MGAT1 Alpha-1,3-mannosyl-glycoprotein 2-beta-N-acetylglucosaminyltransferase, Homo sapiens (entries 1 to 206 of 618)

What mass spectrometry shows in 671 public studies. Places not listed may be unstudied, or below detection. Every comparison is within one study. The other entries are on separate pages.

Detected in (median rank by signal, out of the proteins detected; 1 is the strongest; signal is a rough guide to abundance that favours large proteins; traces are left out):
- lens capsule [#45 of 680 (2 studies, 44 to 46)]
- anterior lens capsule [#470 of 5500 (1 study)]
- meninges [#630 of 3100 (1 study)]
- blood serum [#420 of 1300 (1 study)]
- NP/inner annulus fibrosus [#390 of 990 (1 study)]
- jejunal enterocytes [#1000 of 6200 (1 study)]
- vitreous humor [#340 of 640 (1 study)]
- aqueous humor [#530 of 1500 (2 studies, 410 to 650)]
- sweat [#420 of 920 (2 studies)]
- carotid atherosclerotic plaque [#920 of 4400 (1 study)]
- SCaBER cells [#1000 of 5400 (1 study)]
- cerebrospinal fluid [#510 of 1100 (12 studies, middle half 480 to 580)]
- amniotic fluid [#650 of 1700 (2 studies, 630 to 670)]
- tear fluid [#760 of 2400 (5 studies, 410 to 1300)]
- inner annulus fibrosus [#490 of 970 (1 study)]
- intestinal organoid monolayers (Homo sapiens with microbial community) [#1300 of 6300 (1 study)]
- Huh7 cells (Homo sapiens with Severe acute respiratory syndrome coronavirus 2) [#1400 of 7600 (1 study)]
- microglia [#1400 of 7200 (1 study)]
- hepatic stellate cells [#1300 of 6400 (1 study)]
- N/TERT-1 keratinocytes [#1400 of 6900 (1 study)]
- jejunal mucosa [#1400 of 6400 (1 study)]
- bronchoalveolar lavage fluid [#1000 of 3200 (2 studies, 760 to 1300)]
- HBLAK cells [#890 of 2400 (1 study)]
- pleura [#1400 of 5500 (1 study)]
- liver spheroids [#1100 of 3700 (2 studies, 1000 to 1300)]
- liver sinusoidal endothelial cells [#1600 of 6800 (1 study)]
- aortic valve [#1200 of 3800 (1 study)]
- bone marrow plasma cells [#1400 of 4900 (2 studies, 940 to 1800)]
- sonicate fluid [#1000 of 2700 (1 study)]
- dermal fibroblasts [#1400 of 5300 (8 studies, middle half 1200 to 1900)]
- induced hepatocytes [#1500 of 5900 (1 study)]
- uterine fluid [#980 of 2400 (1 study)]
- KYSE-270 cells [#1800 of 8300 (1 study)]
- osteoblasts [#1700 of 7100 (1 study)]
- Huh7 cells (Homo sapiens with SARS coronavirus) [#1700 of 6500 (1 study)]
- primary hepatocytes [#1500 of 5400 (2 studies, 1500 to 1600)]
- NCI-H929 cells [#1900 of 8500 (1 study)]
- iPSC-derived microglia [#1700 of 6500 (3 studies, 1600 to 2300)]
- monocyte-derived macrophages [#1500 of 5000 (8 studies, middle half 1100 to 1800)]
- outer annulus fibrosus [#820 of 1500 (1 study)]
- MRC-5 cells [#1600 of 5900 (1 study)]
- MRC-5 cells (Homo sapiens with Simian adenovirus Y25 with Severe acute respiratory syndrome coronavirus 2) [#1700 of 5900 (1 study)]
- bile duct [#1500 of 4600 (1 study)]
- pericytes [#1800 of 6500 (1 study)]
- DU145 cells [#1700 of 6200 (2 studies, 820 to 2600)]
- exocrine pancreas [#1700 of 5800 (2 studies, 1600 to 1800)]
- mature monocyte-derived dendritic cells (Homo sapiens with human herpesvirus 2) [#1400 of 3800 (1 study)]
- SNU-423 cells [#1800 of 6600 (1 study)]
- occipital artery [#1500 of 4200 (1 study)]
- placenta barrier model [#1900 of 7000 (1 study)]
- kidney [#1800 of 6400 (1 study)]
- bone marrow mesenchymal stem cells [#1700 of 5500 (2 studies)]
- SU.86.86 cells [#2000 of 7900 (1 study)]
- BT-549 cells [#1900 of 7000 (3 studies, 1900 to 2100)]
- intervertebral disc (Homo sapiens with Mycobacterium tuberculosis) [#880 of 1400 (1 study)]
- urothelial tumor cells [#1400 of 3700 (1 study)]
- HFF-1 cells (Homo sapiens with Human betaherpesvirus 5) [#1700 of 5100 (1 study)]
- astrocytes [#1800 of 5600 (1 study)]
- AC16 cells [#1900 of 6500 (2 studies, 600 to 3300)]
- CD4+ T cells [#2100 of 7700 (2 studies, 1700 to 2600)]
- Huh7 cells [#2100 of 7600 (7 studies, 1400 to 3400)]
- monocyte-derived mature dendritic cells (Homo sapiens with Human alphaherpesvirus 2) [#1500 of 3900 (1 study)]
- intervertebral disc [#920 of 1400 (1 study)]
- cultured cancer cells [#2300 of 8300 (1 study)]
- esophagus [#1900 of 5800 (3 studies, 1500 to 2900)]
- myospheres [#1200 of 2500 (1 study)]
- semen [#1100 of 1800 (1 study)]
- iPSC-derived macrophages [#1800 of 5300 (3 studies, 1400 to 2300)]
- pericytes (Homo sapiens with Severe acute respiratory syndrome coronavirus 2) [#2000 of 6500 (1 study)]
- temporal artery [#1600 of 4200 (1 study)]
- hESC-derived organoids [#2100 of 7200 (1 study)]
- hepatocytes [#1700 of 4300 (6 studies, 1200 to 2200)]
- 1411H cells [#1200 of 2100 (1 study)]
- proximal tubular epithelial cells [#2100 of 6400 (1 study)]
- IMR-90 cells [#2200 of 7500 (1 study)]
- OV231 cells [#2200 of 7200 (1 study)]
- BxPC-3 cells [#1500 of 3400 (2 studies, 1500 to 1600)]
- Huh7 cells (Homo sapiens with MERS coronavirus) [#2200 of 6900 (1 study)]
- cholangiocytes [#2300 of 7500 (1 study)]
- BJ-5ta cells [#2100 of 6400 (1 study)]
- pericytes (Homo sapiens with Human immunodeficiency virus 1 with Severe acute respiratory syndrome coronavirus 2) [#2200 of 6500 (1 study)]
- MM.1S cells [#2000 of 5400 (6 studies, 1600 to 3500)]
- urothelial tumoroids [#1700 of 3800 (1 study)]
- intestine [#1400 of 2600 (1 study)]
- THP-1 cells (Homo sapiens with Semliki Forest virus) [#1900 of 4900 (1 study)]
- organotypic epidermis [#2200 of 6700 (1 study)]
- skin organoid epidermis [#2300 of 7100 (1 study)]
- granulosa cells [#2100 of 5700 (1 study)]
- H4 cells [#2000 of 5100 (1 study)]
- astrocytes (Homo sapiens with Severe acute respiratory syndrome coronavirus 2) [#2100 of 5600 (1 study)]
- astrocytes (Homo sapiens with Human immunodeficiency virus 1 with Severe acute respiratory syndrome coronavirus 2) [#2100 of 5600 (1 study)]
- HBEC3-KT cells [#1900 of 4600 (1 study)]
- fibroblasts [#2400 of 7000 (4 studies, 1500 to 3000)]
- KM12 cells [#2300 of 6700 (1 study)]
- LX-2 cells [#2400 of 7300 (2 studies, 1500 to 3300)]
- BEAS-2B cells [#2100 of 5200 (2 studies, 1700 to 2400)]
- skull [#1900 of 4200 (2 studies, 1200 to 2500)]
- skin fibroblasts [#2000 of 4500 (5 studies, 1200 to 3500)]
- 293T cells [#2500 of 7600 (1 study)]
- THP-1 cells (Homo sapiens with Mycobacterium marinum) [#1600 of 3100 (1 study)]
- HepG2 cells [#2300 of 6200 (17 studies, middle half 2000 to 2900)]
- blood outgrowth endothelial cells [#2700 of 8300 (1 study)]
- intermediate monocytes [#1900 of 4100 (1 study)]
- monocytes [#1600 of 2800 (1 study)]
- 293T cells (Homo sapiens with Severe acute respiratory syndrome coronavirus 2) [#2600 of 7600 (1 study)]
- hepatocyte spheroids [#1700 of 3400 (2 studies)]
- liver endothelial cells [#2700 of 8400 (1 study)]
- mesenchymal stem cells [#2100 of 5100 (4 studies, 1200 to 4800)]
- rectal cancer [#1900 of 4000 (1 study)]
- macrophages [#1800 of 3600 (2 studies, 1400 to 2200)]
- CuFi-5 cells [#1800 of 3700 (1 study)]
- articular chondrocytes [#2600 of 7200 (1 study)]
- DKFZ-BT66 cells [#2300 of 5700 (1 study)]
- SeAx cells [#1800 of 3500 (1 study)]
- blood neutrophils [#1900 of 4100 (7 studies, 1000 to 2700)]
- bronchial epithelial cells [#2300 of 5500 (1 study)]
- foreskin fibroblasts [#2600 of 7200 (1 study)]
- THP-1 macrophages (Homo sapiens with Vaccinia virus) [#2600 of 7200 (1 study)]
- LP-1 cells [#2800 of 8100 (1 study)]
- KMS-34 cells [#2100 of 4700 (1 study)]
- skin [#2200 of 5200 (3 studies, 2200 to 2800)]
- EGI-1 cells [#2300 of 5800 (1 study)]
- endothelial cells [#2000 of 4300 (1 study)]
- dermal lymphatic endothelial cells [#2100 of 4600 (1 study)]
- bronchial epithelial cells (Homo sapiens with Severe acute respiratory syndrome-related coronavirus) [#2300 of 5400 (1 study)]
- glioblastoma cells [#2600 of 6800 (4 studies, 1700 to 5000)]
- THP-1 macrophages [#2200 of 5200 (6 studies, 2100 to 2800)]
- MFM223 and MDA-MB-231 cells [#2600 of 6900 (1 study)]
- colorectal tumor [#2800 of 8000 (2 studies, 2500 to 3100)]
- CD8+ CAR-T cells [#2500 of 6400 (1 study)]
- bronchial epithelial cells (Homo sapiens with Severe acute respiratory syndrome coronavirus 2) [#2300 of 5400 (1 study)]
- pancreatic islets [#2400 of 5800 (2 studies, 2300 to 2400)]
- B cells [#2200 of 4900 (2 studies, 150 to 4200)]
- NCI-H660 cells [#3000 of 9500 (1 study)]
- gingival fibroblasts (Homo sapiens with Human alphaherpesvirus 1) [#2300 of 5200 (1 study)]
- iPSC-derived endothelial cells [#2600 of 6700 (1 study)]
- placental villi (Homo sapiens with Zika virus) [#1800 of 3200 (1 study)]
- valve interstitial cells [#2700 of 7600 (1 study)]
- HFF-1 cells (Homo sapiens with Monkeypox virus) [#1700 of 3000 (1 study)]
- HSMM-C3 cells [#2000 of 4100 (1 study)]
- Huh-7 Lunet cells [#1700 of 2700 (1 study)]
- aortic smooth muscle cells [#2300 of 5300 (1 study)]
- MCF7 and T47D cells [#2800 of 7400 (1 study)]
- lung tumor [#2600 of 6600 (3 studies, 1500 to 3600)]
- tumor-associated macrophages [#2200 of 4700 (2 studies, 1400 to 3000)]
- exocrine pancreas parenchyma [#2500 of 5900 (1 study)]
- aortic endothelial cells [#2500 of 6100 (2 studies, 2000 to 3000)]
- HL-60 cells [#2200 of 4600 (2 studies, 1100 to 3300)]
- lung [#3100 of 8800 (3 studies, 2400 to 4500)]
- keratinocytes [#2100 of 4200 (5 studies, 1200 to 2800)]
- cardiac fibroblasts [#2100 of 3900 (1 study)]
- HMC3 cells [#2900 of 8100 (2 studies, 2000 to 3900)]
- melanoma tumor [#1700 of 2700 (1 study)]
- acute myeloid leukemia cells [#2200 of 4300 (1 study)]
- THP-1 cells [#2300 of 5000 (10 studies, middle half 1900 to 3200)]
- fibroblasts (Homo sapiens with Murine respirovirus) [#2800 of 7300 (1 study)]
- Caco-2 cells (Homo sapiens with Severe acute respiratory syndrome coronavirus 2) [#2800 of 7400 (1 study)]
- cardiac endothelial cells [#3000 of 8400 (1 study)]
- ARPE-19 cells [#2700 of 6600 (2 studies, 2100 to 3300)]
- lung endothelial cells [#3100 of 8500 (1 study)]
- SK-MEL-28 cells [#3500 of 11000 (1 study)]
- 3D bone model [#1900 of 3300 (1 study)]
- lentoid bodies [#3100 of 8700 (1 study)]
- mature monocyte-derived dendritic cells (Homo sapiens with human herpesvirus 1) [#2100 of 3800 (1 study)]
- NUGC-4 cells [#1600 of 2300 (1 study)]
- Hs 578T cells [#2500 of 5600 (2 studies, 2400 to 2700)]
- lung adenocarcinoma cells [#2800 of 7100 (2 studies, 2400 to 3200)]
- WM239A cells [#2900 of 7200 (1 study)]
- kidney endothelial cells [#3100 of 8500 (1 study)]
- RPMI-8226 cells [#2700 of 6200 (2 studies, 1900 to 3400)]
- Ishikawa cells [#2500 of 5400 (2 studies, 2400 to 2600)]
- endothelial colony forming cells [#3100 of 8300 (1 study)]
- vertebra bone marrow [#2500 of 5400 (1 study)]
- HLE-B3 cells [#2300 of 4600 (1 study)]
- MEL202 R625G-DEG cells [#3000 of 7900 (1 study)]
- monocytes (Homo sapiens with Zika virus) [#1800 of 2800 (1 study)]
- brain endothelial cells [#3200 of 8500 (1 study)]
- BT-20 cells [#3100 of 8100 (1 study)]
- JJN-3 cells [#3200 of 8400 (1 study)]
- HFF-1 cells [#2400 of 4700 (4 studies, 1700 to 2800)]
- ovarian carcinoma [#2300 of 4400 (1 study)]
- femoral artery [#2100 of 3600 (1 study)]
- liver [#2400 of 4800 (16 studies, middle half 1900 to 2600)]
- trophectoderm stem cells [#1900 of 3000 (1 study)]
- skeletal muscle myotubes [#2100 of 3600 (1 study)]
- HEL cells [#2600 of 5500 (1 study)]
- HUVEC [#3000 of 7500 (4 studies, 3000 to 3300)]
- placental villi [#2000 of 3200 (1 study)]
- Burkitt lymphoma tumor [#2400 of 4900 (1 study)]
- SCC-25 cells [#2000 of 3300 (1 study)]
- giant cell tumor of bone cells [#2900 of 7000 (1 study)]
- kidney tubules [#2500 of 5000 (1 study)]
- EA.hy926 cells [#3100 of 7900 (2 studies, 2600 to 3700)]
- prostate tumor orthograft (Homo sapiens with Mus musculus) [#1900 of 3000 (1 study)]
- olfactory neuroepithelial cells [#1900 of 2900 (1 study)]
- LM2 cells [#3100 of 7400 (1 study)]
- Caco-2 cells [#2800 of 6300 (2 studies)]
- pluripotent stem cells [#2700 of 5600 (1 study)]
- pelvis [#2700 of 5400 (1 study)]
- kidney tubular epithelial cells [#3500 of 9200 (1 study)]
- OKF6/TERT1 cells [#2300 of 4100 (1 study)]
- cancer-associated fibroblasts [#3000 of 6700 (2 studies, 2000 to 4000)]
- Hep3B2.1-7 cells [#2900 of 6600 (1 study)]
- bladder cancer cell lines [#2500 of 4900 (1 study)]
- H441 cells [#3200 of 7600 (3 studies, 1800 to 3700)]
- peripheral blood AML blasts [#2700 of 5500 (1 study)]